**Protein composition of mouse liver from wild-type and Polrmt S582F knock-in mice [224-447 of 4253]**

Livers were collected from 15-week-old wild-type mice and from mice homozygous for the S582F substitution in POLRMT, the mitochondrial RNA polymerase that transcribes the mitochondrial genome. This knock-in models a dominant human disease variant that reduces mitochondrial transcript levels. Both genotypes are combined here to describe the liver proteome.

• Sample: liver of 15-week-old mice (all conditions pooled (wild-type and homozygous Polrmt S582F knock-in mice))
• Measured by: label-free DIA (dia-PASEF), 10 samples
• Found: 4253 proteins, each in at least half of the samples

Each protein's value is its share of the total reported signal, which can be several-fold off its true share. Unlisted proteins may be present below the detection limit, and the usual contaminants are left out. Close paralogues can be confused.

rank,gene name,abundance (ppm)
224,Gstt1,910
225,Ethe1,910
226,Ddost,900
227,Tf,890
228,Rpl7a,880
229,Ttc36,880
230,Aldh7a1,880
231,Pnpo,870
232,Pebp1,870
233,Msra,870
234,Acadvl,870
235,Ptms,870
236,Acat2,860
237,Atp5pf,860
238,Sds,830
239,Etfdh,830
240,Tuba1c,830
241,Aco1,830
242,Eef1g,820
243,Acox1,820
244,Ywhag,810
245,Vim,810
246,Rps7,810
247,Phb1,810
248,Uqcrb,810
249,Arhgdia,810
250,Ctsd,800
251,Ak3,800
252,Apoe,800
253,Ptges3,790
254,Csad,790
255,Mug1,790
256,Eci1,780
257,Mvp,780
258,Rps27l,770
259,Aldh5a1,770
260,Ugp2,770
261,Rps16,770
262,Acsl1,770
263,Hal,760
264,Pon1,760
265,Acsm1,760
266,Pnp,760
267,Shmt2,750
268,Cox4i1,750
269,Ndrg2,750
270,Acsf2,750
271,Pgrmc1,750
272,Rpl18,740
273,Psmb6,740
274,Aldh8a1,740
275,Galm,740
276,Cyp2f2,730
277,Rps4x,730
278,Gc,730
279,Sucla2,720
280,Idh2,720
281,Tpm1,720
282,Urad,720
283,Glrx,720
284,Cmpk1,720
285,Akr1d1,710
286,Rps3,710
287,Mttp,700
288,Comt,700
289,Aspdh,700
290,Lgals9,700
291,Anxa6,700
292,Snd1,700
293,Aox3,690
294,Hagh,690
295,Uqcrh,690
296,Fga,690
297,Cnpy2,690
298,Kynu,680
299,Rps3a,680
300,Acly,680
301,Ywhaz,680
302,Mthfd1,680
303,Mettl26,680
304,Dlst,680
305,Cap1,670
306,Rdh7,670
307,Rps27a,670
308,Psma6,670
309,Dstn,670
310,Pdia4,660
311,Hnrnpab,660
312,Anxa5,660
313,Aldh1b1,660
314,Isoc2a,650
315,Cmbl,650
316,Gchfr,650
317,Rack1,650
318,Prkcsh,650
319,Me1,650
320,Acadl,650
321,Gpi,650
322,Tmt1b,640
323,Dpys,640
324,Rpl31,640
325,Txn,640
326,Pabpc1,640
327,Rplp0,640
328,Aldh1a7,630
329,Cbr1,630
330,Hnrnpa2b1,630
331,Hsd11b1,630
332,Nit2,630
333,Ehhadh,620
334,Atp5f1e,620
335,Pgm1,620
336,Ak2,620
337,Hmgb1,610
338,Spr,610
339,Taldo1,610
340,Rpl27a,610
341,Rps20,600
342,Park7,600
343,Hsp90aa1,600
344,Ldhd,600
345,Pipox,590
346,Hyou1,590
347,Cryz,590
348,Akr1c13,590
349,Ube2g2,590
350,Rpl13,590
351,Rplp2,580
352,Fkbp2,580
353,Rrbp1,580
354,Hnrnph1,580
355,Dbt,580
356,Rps18,580
357,Psma5,580
358,Pdia6,580
359,Pbld1,580
360,Gdi2,580
361,Bdh1,580
362,Gatd3,570
363,Gsto1,570
364,Ndufa4,570
365,H1-2,570
366,Nme2,570
367,Nucb1,570
368,Phb2,570
369,Lrrc59,560
370,Ndufs1,560
371,Lypla1,560
372,Fau,560
373,Nherf1,560
374,Cltc,550
375,Cstb,550
376,Psma1,550
377,Ndufs8,550
378,Dhrs4,540
379,Rps9,530
380,Rpl4,530
381,Rps25,530
382,Hdlbp,530
383,Glyat,530
384,Rpl21,530
385,Cycs,530
386,Akr7a2,520
387,Gcat,520
388,Ugt1a1,520
389,Ugdh,520
390,Rpl10a,520
391,Pzp,520
392,Rpl7,520
393,Ces3b,520
394,Amdhd1,520
395,Rps23,520
396,Apoc3,510
397,Grn,510
398,Hmgcl,510
399,Pcbp2,500
400,Ndufa2,500
401,Slc27a5,500
402,Abcd3,500
403,Slc25a13,500
404,Myl12b,500
405,Rps28,500
406,Agmat,500
407,Cyp3a11,490
408,Mup3,490
409,Lactb2,490
410,Cyp2a12,490
411,Rpl30,490
412,Hebp1,490
413,Npm1,490
414,Hibadh,480
415,Akr1e2,480
416,Mtco2,480
417,Gstm6,480
418,Rps2,480
419,Cct8,480
420,Suox,470
421,Hsd17b8,470
422,Gclm,470
423,Tgm2,470
424,Tln1,470
425,Acp1,470
426,Rpl8,470
427,Aifm1,470
428,Gbe1,470
429,Fkbp1a,470
430,Ndufa6,470
431,Rab1a,470
432,H1-0,470
433,Txndc5,470
434,H2ac20/Hist2h2aa1,460
435,Vdac1,460
436,Q91V76,460
437,Srsf6,460
438,Eef1b,460
439,Manf,460
440,Myh9,460
441,Atox1,460
442,Ndufs6,460
443,Cyp2d26,460
444,Fdps,450
445,Aldh9a1,450
446,Qprt,450
447,Gys2,450